# Mus musculus Centrosomal protein of 131 kDa (Cep131)

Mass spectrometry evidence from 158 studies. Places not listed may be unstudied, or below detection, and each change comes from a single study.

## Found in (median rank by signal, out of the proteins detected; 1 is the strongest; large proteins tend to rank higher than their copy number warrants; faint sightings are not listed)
posterior presomitic mesoderm [rank 840 of 7400 (1 study)]
anterior presomitic mesoderm [rank 950 of 7500 (1 study)]
muscle stem cells [rank 920 of 6900 (1 study)]
somites [rank 1000 of 7500 (1 study)]
embryo head [rank 1100 of 7400 (1 study)]
B16-F10 cells [rank 1100 of 7400 (1 study)]
cardiac outflow tract [rank 1100 of 6200 (1 study)]
MH22a cells [rank 1100 of 6300 (1 study)]
urine [rank 390 of 580 (1 study)]
neocortex [rank 1200 of 5100 (1 study)]
forearm bone [rank 1400 of 6400 (1 study)]
femur [rank 1400 of 6200 (1 study)]
round spermatids [rank 1400 of 6100 (2 studies, 1200 to 1700)]
spermatocytes [rank 1600 of 7000 (1 study)]
quadriceps muscle [rank 1100 of 3100 (1 study)]
Hoxb8 progenitor cells [rank 1300 of 4800 (1 study)]
blood progenitor cells [rank 1900 of 8300 (1 study)]
pelvis [rank 1700 of 6100 (1 study)]
spinal cord macrophages [rank 2200 of 8400 (1 study)]
spermatogonia [rank 1900 of 5900 (2 studies, 1700 to 2100)]
neural stem cells [rank 2000 of 6200 (2 studies, 1900 to 2200)]
soleus muscle [rank 1800 of 4900 (2 studies, 1600 to 2100)]
retina [rank 2300 of 7300 (3 studies, 1900 to 4200)]
testis [rank 2400 of 8400 (5 studies, 1000 to 4000)]
B16 cells [rank 2100 of 5600 (1 study)]
colon epithelium (Mus musculus with Citrobacter rodentium) [rank 2200 of 6300 (1 study)]
head [rank 2200 of 5800 (1 study)]
MIN6 cells [rank 2600 of 8300 (1 study)]
heart [rank 1900 of 4600 (5 studies, 1600 to 3200)]
colon [rank 2100 of 4800 (3 studies, 1500 to 4600)]
alveolar type 2 cells [rank 1800 of 3700 (1 study)]
AML cells [rank 2400 of 5600 (1 study)]
cortical neurons [rank 2700 of 7000 (2 studies, 1900 to 3600)]
embryo [rank 2600 of 5400 (2 studies, 2600 to 2700)]
oocytes [rank 2500 of 4700 (2 studies, 2400 to 2600)]
LM3 cells [rank 2800 of 5800 (1 study)]
preCFU-E bone marrow progenitors [rank 2500 of 4400 (1 study)]
forebrain [rank 3300 of 7600 (1 study)]
muscle [rank 2300 of 3500 (1 study)]
pancreatic islets [rank 3600 of 8400 (3 studies, 2500 to 4800)]
brain [rank 3800 of 9400 (3 studies, 3400 to 6000)]
pluripotent stem cells [rank 3300 of 7000 (1 study)]
induced regulatory T cells [rank 2400 of 3800 (1 study)]
pancreas [rank 3600 of 7900 (1 study)]
tenocytes [rank 3200 of 6200 (1 study)]
IMG microglial cells [rank 3700 of 8300 (1 study)]
mini-oocytes [rank 3200 of 6000 (1 study)]
pancreatic epithelial cells [rank 3000 of 5400 (1 study)]
immortalized bone marrow-derived macrophages [rank 2900 of 4900 (1 study)]
diaphragm [rank 3200 of 6100 (1 study)]
Neuro-2a cells [rank 3500 of 7200 (2 studies, 3200 to 3900)]
microglia [rank 3900 of 8500 (2 studies, 3200 to 4600)]
embryonic fibroblasts [rank 3600 of 6900 (5 studies, 2800 to 4900)]
lung fibroblasts [rank 3600 of 7100 (1 study)]
CGR8 cells [rank 3400 of 6000 (1 study)]
colon epithelial cells [rank 3800 of 7300 (2 studies, 3300 to 4200)]
Th2 cells [rank 3700 of 7200 (2 studies, 3000 to 4500)]
full-grown oocytes [rank 2900 of 4200 (1 study)]
embryonic stem cells [rank 3300 of 5300 (15 studies, middle half 2900 to 3800)]
bone marrow-derived macrophages [rank 4000 of 7800 (3 studies, 1700 to 5500)]
preMegE bone marrow progenitors [rank 2900 of 4200 (1 study)]
bone marrow inflammatory monocytes [rank 3700 of 6700 (1 study)]
E0771 cells [rank 3600 of 6000 (1 study)]
cortical GFP-negative cells [rank 3200 of 4700 (1 study)]
embryonic cerebral cortex [rank 3400 of 5300 (1 study)]
lung [rank 3600 of 6000 (6 studies, 920 to 5400)]
MEF cells [rank 3400 of 5100 (1 study)]
primary neurons [rank 4500 of 9200 (1 study)]
ovary [rank 3900 of 6900 (2 studies)]
fibroblasts [rank 3300 of 4800 (1 study)]
striatum [rank 4500 of 8800 (1 study)]
NIH-3T3 cells [rank 3900 of 6800 (3 studies, 790 to 4100)]
pancreatic cancer cells [rank 4100 of 7100 (1 study)]
gastruloids [rank 3400 of 5000 (1 study)]
hematopoietic progenitor cells [rank 4000 of 6600 (1 study)]
T cells [rank 3900 of 6100 (1 study)]
J774A.1 cells [rank 3900 of 5900 (1 study)]
mIMCD3 cells [rank 3800 of 5500 (1 study)]
brain endothelial cells [rank 4400 of 7200 (1 study)]
C2C12 cells [rank 4400 of 7200 (1 study)]
cerebral cortex [rank 4600 of 7700 (2 studies, 4200 to 4900)]
splenic red pulp macrophages [rank 4200 of 6400 (1 study)]
CD4+ T cells [rank 4100 of 6100 (1 study)]
spleen [rank 4200 of 6100 (1 study)]
astrocytes [rank 4300 of 6200 (1 study)]
kidney tubules [rank 4400 of 6600 (1 study)]
kidney [rank 5900 of 11000 (1 study)]
brown adipose tissue [rank 5200 of 7900 (1 study)]
thalamus [rank 5400 of 8800 (1 study)]
glomeruli [rank 5700 of 9700 (1 study)]
thymus [rank 5200 of 8000 (1 study)]
hippocampus [rank 5400 of 8000 (2 studies, 5000 to 5800)]
B cells [rank 5200 of 7500 (1 study)]
subcutaneous adipose tissue [rank 5900 of 8700 (1 study)]

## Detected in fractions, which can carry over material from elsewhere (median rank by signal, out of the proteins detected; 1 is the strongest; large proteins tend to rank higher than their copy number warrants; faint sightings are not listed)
B16-F10 cells, protein aggregates [rank 86 of 1400 (1 study)]
neocortex, polysomes [rank 250 of 2000 (1 study)]
pluripotent stem cells, chromatin [rank 890 of 5600 (1 study)]
pachytene/diplotene/diakinesis spermatocytes, chromatin [rank 570 of 2000 (1 study)]
embryonic stem cells, mitotic chromosomes [rank 820 of 3100 (1 study)]
embryonic stem cells, nucleus [rank 1900 of 6700 (1 study)]

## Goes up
CD19+ B cells sorted from lymph nodes of adult C57BL/6 mice | LPS and IL-4 (24 h) vs naive | 1.6x (n=3)
B cells purified from lymph nodes of adult C57BL/6 mice | anti-CD40 + IL-4 (40 h) vs naive | 4.3x (n=3)
B cells purified from lymph nodes of adult C57BL/6 mice | anti-IgM + anti-CD40 + IL-4 (40 h) vs naive | 1.7x (n=3)
B cells purified from lymph nodes of adult C57BL/6 mice | anti-IgM + IL-4 (40 h) vs naive | 2.8x (n=3)
EpCAM+ colonic epithelial cells sorted from distal colon of C57BL/6 mice | wild-type C. rodentium-attached cells (6 dpi) vs uninfected | 1.3x (n=3)
EpCAM+ colonic epithelial cells sorted from distal colon of C57BL/6 mice | CRM12 C. rodentium-attached cells (6 dpi) vs uninfected | 1.3x (n=3)
mouse embryonic stem cells (E14TG2a) differentiated towards epiblast-like cells | 72 h of epiblast-like cell induction vs untreated | 2.3x (n=4)
mouse embryonic stem cell-derived gastruloids | 120 h vs 0 h | 1.5x (n=3)
immortalized bone-marrow-derived macrophages from mice | Pam3CSK4 (100 ng/mL, 6 h) vs untreated | 1.9x (n=3)
intestinal epithelial cells isolated from the colon of mice | wild-type Citrobacter rodentium infection vs uninfected | 1.5x (n=2)
livers of 5-week-old HyD-LIR flox/flox mice | hepatocyte-specific HyD-LIR-Venus expression (Alb-Cre) vs HyD-LIR flox/flox control without Cre | 2.7x
oocytes isolated from mouse ovaries | postnatal day 10 vs day 5 | 1.5x (n=6)
sorted male germ cells from mouse testis | early diplotene vs late pachytene spermatocytes | 1.5x (n=3)

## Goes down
brain of C57BL/6J mice | 4 weeks vs 1 week of age | 2x (n=9)
EpCAM+ colonic epithelial cells sorted from distal colon of C57BL/6 mice | C. rodentium-attached vs non-attached cells, wild-type infection at 6 dpi | 1.5x (n=3)
mouse embryonic fibroblasts and early iPSC colonies during reprogramming with Yamanaka factors | day 3 vs day 0 of reprogramming, CYLD-deficient | 2.3x (n=3)
46C mouse embryonic stem cells | 2i + LIF medium vs serum + LIF medium | 1.5x (n=2)
kidney of C57BL/6J mice | 4 weeks vs 1 week of age | 3.5x (n=10)
liver of male C57BL/6 mice | CCl4 vs olive oil control | 1.4x (n=3)
neocortex lysate of CD-1 mice | E15.5 vs E14 | 1.6x (n=3)
neocortex lysate of CD-1 mice | P0 vs E17 | 1.6x (n=3)
oocytes isolated from mouse ovaries | postnatal day 15 vs day 10 | 1.8x (n=6)
RAW264.7-Dox-Cas9 mouse macrophage cells with Cas9 induced by doxycycline | LPS vs untreated, in ROSA control knockout cells | 2.1x (n=3)
back skin of adult mice | imiquimod with vehicle gel vs vehicle gel only | 1.6x (n=6)
testes of adult mice | Mov10l1 conditional knockout vs littermate control | 1.9x (n=5)
testis of six-week-old male C57 mice | NHWD870 (4 mg/kg, 3 weeks) vs untreated | 1.3x (n=3)

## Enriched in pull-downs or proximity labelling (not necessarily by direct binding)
pull-downs with anti-gephyrin or control binders from cortex and hippocampus lysates of adult C57BL/6J mice | anti-gephyrin DARPin-hFc 27G2 pull-down vs control DARPin E3_5-hFc pull-down | quantified only in DARPin 27G2 (n=3, technical repeats)
streptavidin pull-downs of biotinylated proteins from cultured mouse embryonic cortical neurons | Myc-BirA*-TRIM9 deltaRING pull-down vs Myc-BirA* alone | 15x (n=2)
streptavidin pull-downs of biotinylated proteins from cultured mouse embryonic cortical neurons | Myc-BirA*-TRIM67 deltaRING pull-down vs Myc-BirA* alone | 9.1x (n=2)
streptavidin pull-downs from mouse embryonic stem cells stably expressing BirA* fusion proteins | BirA*-LSD1 pull-down vs BirA*-NLS, before retinoic acid | 12x (n=4)
streptavidin pull-downs from mouse embryonic stem cells stably expressing BirA* fusion proteins | BirA*-LSD1 pull-down vs BirA*-NLS, retinoic acid for 24 h | 5.3x (n=4)
biotinylated proteins captured from hippocampal CA1 pyramidal neurons of mice | Homer1 intrabody-TurboID vs control TurboID | 3.9x (n=4)
streptavidin pull-downs from biotin-labelled mouse IMCD3 cells | cilia-targeted BioID2 vs BioID2 alone, both wild type | 2.6x (n=6, technical repeats)

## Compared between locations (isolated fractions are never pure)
FACS-sorted cells from mouse embryonic stem cell-derived gastruloids | BFP-positive vs reporter-negative cells | 1.8x lower (n=3)

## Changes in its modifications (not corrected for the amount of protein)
S1056 phosphorylation (Q62036): cultured hippocampal neurons from mouse embryos (DIV21) | high KCl (56 mM, 5 min) vs low KCl (5.6 mM, 5 min) | 1.5x higher (n=4)
S114 phosphorylation (Q62036): Erk1-knockout, Erk2-null mouse embryonic stem cells expressing analogue-sensitive Erk2 Q103A and inducible cRAF-ErT2 | 4OHT induction of cRAF-ErT2 (2 h) vs non-induced, both with DMSO | 3.4x higher (n=3)
S114 phosphorylation (Q62036): Erk1-knockout, Erk2-null mouse embryonic stem cells expressing analogue-sensitive Erk2 Q103A and inducible cRAF-ErT2 | 1-NM-PP1 vs DMSO pretreatment, both with 4OHT induction | 2.1x lower (n=3)
S14 phosphorylation (Q62036): mouse Ba/F3 pro-B cells expressing JAK2 | JAK2 V617F vs wild-type JAK2, both untreated | 2.9x higher (n=4)
S144 phosphorylation (Q62036): mouse embryonic stem cells grown in SILAC medium | etoposide (0.5 µM, 4 h) vs untreated | 3x lower (n=2)
S206 phosphorylation (Q62036): mouse Ba/F3 pro-B cells expressing JAK2 | JAK2 V617F vs wild-type JAK2, both untreated | 1.8x higher (n=4)
S206 phosphorylation (Q62036): mouse Ba/F3 pro-B cells expressing JAK2 | ruxolitinib and EPO vs EPO alone, wild-type JAK2 | 1.7x lower (n=4)
S222 phosphorylation (Q62036): mouse 3T3-L1 adipocytes differentiated in culture | insulin (100 nM, 10 min) vs no insulin, in MPQ-treated cells | 2.2x lower (n=4)
S47 phosphorylation (Q62036): 3T3-L1 adipocytes differentiated in culture from fibroblasts | BCNU and auranofin (2 h) vs untreated, both stimulated with insulin | 1.8x higher (n=4)
S47 phosphorylation (Q62036): mouse Ba/F3 pro-B cells expressing JAK2 | EPO vs untreated, wild-type JAK2 | 2.1x higher (n=4)
S47 phosphorylation (Q62036): mouse Ba/F3 pro-B cells expressing JAK2 | ruxolitinib and EPO vs EPO alone, wild-type JAK2 | 4.4x lower (n=4)
S481 phosphorylation (Q62036): Erk1-knockout, Erk2-null mouse embryonic stem cells expressing analogue-sensitive Erk2 Q103A and inducible cRAF-ErT2 | 4OHT induction of cRAF-ErT2 (2 h) vs non-induced, both with DMSO | 1.4x lower (n=3)
S481 phosphorylation (Q62036): Erk1-knockout, Erk2-null mouse embryonic stem cells expressing analogue-sensitive Erk2 Q103A and inducible cRAF-ErT2 | 1-NM-PP1 vs DMSO pretreatment, both with 4OHT induction | 1.4x higher (n=3)
S78 phosphorylation (Q62036): mouse Ba/F3 pro-B cells expressing JAK2 | JAK2 V617F vs wild-type JAK2, both untreated | quantified only in V617F untreated (n=4)
S78 phosphorylation (Q62036): mouse NIH3T3 cell clones stably expressing human Erk1 | BVD-523 vs no inhibitor, wild-type Erk1, day 3 | 2.9x lower (n=3)
T10 phosphorylation (Q62036): mouse Ba/F3 pro-B cells expressing JAK2 | JAK2 V617F vs wild-type JAK2, both untreated | 2.9x higher (n=4)